Mus musculus Aspg 60 kDa lysophospholipase

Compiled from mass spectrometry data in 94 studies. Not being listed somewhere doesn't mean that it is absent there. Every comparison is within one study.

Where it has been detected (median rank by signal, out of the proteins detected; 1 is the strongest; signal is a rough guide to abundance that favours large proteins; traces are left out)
• liver  rank 1300 of 5000 (78 studies, middle half 1000 to 1700)
• adipose tissue  rank 1500 of 6500 (1 study)
• primary hepatocytes  rank 1300 of 4900 (2 studies, 1200 to 1500)
• brown adipose tissue  rank 1600 of 5000 (6 studies, 210 to 3200)
• subcutaneous adipose tissue  rank 2800 of 8700 (1 study)
• hepatocytes  rank 2600 of 5300 (4 studies, 750 to 2900)
• kidney  rank 3500 of 6600 (5 studies, 2600 to 4600)
• kidney tubules  rank 3600 of 5600 (1 study)
• proximal colon  rank 3900 of 5900 (1 study)

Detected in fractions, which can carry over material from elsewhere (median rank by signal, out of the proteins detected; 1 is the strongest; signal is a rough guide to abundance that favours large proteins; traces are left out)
• dermal microvascular endothelial cells, extracellular vesicles  rank 260 of 3300 (1 study)
• liver, cytoplasm  rank 990 of 6600 (1 study)
• liver, post-nuclear supernatant  rank 840 of 3800 (1 study)

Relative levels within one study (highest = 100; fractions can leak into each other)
• liver 100, kidney 28, brain 15
• liver 100, kidney 28, large intestine 17

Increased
• intestinal epithelial cells isolated from the colon of mice | wild-type Citrobacter rodentium infection vs uninfected | 1.6-fold (n=2)
• liver of C57BL/6J mice | 4 weeks vs 1 week of age | 6.4-fold (n=10)
• primary hepatocytes isolated from liver of adult male C57BL/6NTac mice and 2D-cultured vs liver of adult male C57BL/6NTac mice | 24 h 2D culture of primary hepatocytes vs whole liver | 4.5-fold (n=8)
• subcutaneous white adipose tissue of male C57BL/6J mice | cold (5 °C) vs thermoneutral (30 °C), 3 weeks | 29-fold (n=5)

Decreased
• kidney of male mice | ischemia-reperfusion injury vs sham, both on control diet | 1.7-fold (n=3)
• kidney of male mice | ischemia-reperfusion injury vs sham, both on methionine-deprived diet | 1.9-fold (n=3)
• liver of mice | liver-specific Lonp1 knockout vs wild type | 6.3-fold (n=3)
• cytoplasmic fraction of livers from 3-month-old C57BL/6 mice | p62 T352A knock-in vs p62 wild type, both with hepatocyte Atg7 knockout | 1.8-fold
• allograft tumors of mouse melanoma cells grown in C57BL/6 mice | Ndufs4 knockout vs non-targeting control | 1.5-fold (n=4)
• proximal colon of mice | treated vs untreated | 2.1-fold (n=8)

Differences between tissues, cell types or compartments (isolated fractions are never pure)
• Mus musculus | kidney vs brain | 1.9-fold higher (n=2)
• Mus musculus nuclear extract | kidney vs liver, ZT4 | 6.5-fold lower (n=3)
• Mus musculus nuclear extract | kidney vs liver, ZT7 | 8.3-fold lower (n=3)
• Mus musculus nuclear extract | kidney vs liver, ZT10 | 15-fold lower (n=3)
• Mus musculus | liver vs brain | 6.6-fold higher (n=2)
• Mus musculus nuclear extract | lung vs liver, ZT7 | quantified only in Liver ZT7 (n=3)

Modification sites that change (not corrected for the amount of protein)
• S478 phosphorylation (A0JNU3): liver of mice | long-acting glucagon analogue vs vehicle, chow diet | 3.7-fold higher (n=4)